## ATP5ME, ATP synthase F(0) complex subunit e, mitochondrial, Sus scrofa

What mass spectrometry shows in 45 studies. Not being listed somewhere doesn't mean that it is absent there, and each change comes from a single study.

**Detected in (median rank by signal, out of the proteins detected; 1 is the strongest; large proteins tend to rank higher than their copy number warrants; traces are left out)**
- right ventricle — #140 of 5000 (1 study)
- left ventricle — #150 of 5000 (1 study)
- right atrium — #160 of 5200 (1 study)
- left atrium — #170 of 5200 (1 study)
- longissimus dorsi muscle — #190 of 5100 (1 study)
- heart left ventricle — #160 of 2400 (2 studies, 110 to 210)
- pancreatic ductal organoids — #320 of 8300 (1 study)
- heart — #160 of 1700 (3 studies, 40 to 170)
- sperm — #160 of 1700 (1 study)
- pancreas — #430 of 6500 (2 studies, 320 to 550)
- sperm — #220 of 1500 (2 studies, 93 to 340)
- glomerulus — #220 of 1400 (1 study)
- retina — #170 of 610 (3 studies, 58 to 280)
- proximal colon — #410 of 3500 (1 study)
- monocyte-derived macrophages (Sus scrofa with African swine fever virus) — #110 of 270 (1 study)
- skeletal muscle (thigh) — #300 of 1700 (1 study)
- skeletal muscle (upper arm) — #290 of 1600 (1 study)
- monocyte-derived macrophages — #94 of 170 (1 study)
- skeletal muscle — #310 of 1800 (4 studies, 110 to 400)
- cerebral cortex — #510 of 4600 (1 study)
- monocyte-derived macrophages (Sus scrofa with Suid alphaherpesvirus 1) — #110 of 200 (1 study)
- heart — #310 of 1400 (1 study)
- muscle satellite cells — #450 of 2700 (1 study)
- jejunum — #520 of 3500 (1 study)
- pituitary gland — #730 of 6400 (1 study)
- skeletal muscle — #260 of 780 (1 study)
- caudate nucleus — #670 of 5100 (1 study)
- liver — #590 of 3700 (2 studies, 200 to 980)
- lung — #700 of 4600 (1 study)
- vocal fold — #460 of 1600 (1 study)
- triceps brachii muscle — #370 of 950 (1 study)
- fermented sausage (Sus scrofa with Lactococcus lactis) — #530 of 1900 (1 study)
- endometrium — #910 of 5100 (1 study)
- cecum — #790 of 3500 (1 study)
- breast — #670 of 2200 (1 study)
- biceps femoris muscle — #440 of 910 (1 study)
- stomach pylorus — #850 of 3000 (1 study)
- IPEC-J2 cells (Sus scrofa with Salmonella enterica) — #720 of 2100 (1 study)
- peripheral blood mononuclear cells — #950 of 2800 (1 study)
- airway leukocytes — #920 of 2400 (1 study)
- lung — #1200 of 4200 (2 studies, 680 to 1800)
- adenohypophysis — #960 of 2600 (1 study)
- liver — #750 of 1500 (1 study)
- jejunum — #760 of 1300 (1 study)
- WSL cells — #1300 of 3000 (1 study)
- kidney — #1400 of 3300 (1 study)
- anterior pituitary cells — #2000 of 6400 (1 study)
- lung upper lobe — #1400 of 2900 (1 study)
- IPEC-J2 cells — #1200 of 2000 (1 study)
- duodenum — #1500 of 3500 (1 study)
- lung lower lobe — #1500 of 3200 (1 study)
- distal colon — #1800 of 3200 (1 study)

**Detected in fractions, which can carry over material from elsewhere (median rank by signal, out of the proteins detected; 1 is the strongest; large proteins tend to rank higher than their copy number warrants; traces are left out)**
- stomach, extracellular matrix — #73 of 560 (1 study)
- liver, microsomes — #55 of 240 (1 study)
- gastric parietal cells, stimulation-associated vesicles — #200 of 2400 (1 study)
- gastric parietal cells, tubulovesicles — #250 of 2400 (1 study)

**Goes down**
- DMD exon 52 deletion vs wild type, younger than 1 week, in skeletal muscle of domestic pigs: 2-fold (n=4)
- Duchenne muscular dystrophy model (DMD exon 52 deletion) vs wild type, in skeletal muscle (tibialis cranialis) of 3.5-month-old pigs: 2-fold (n=3)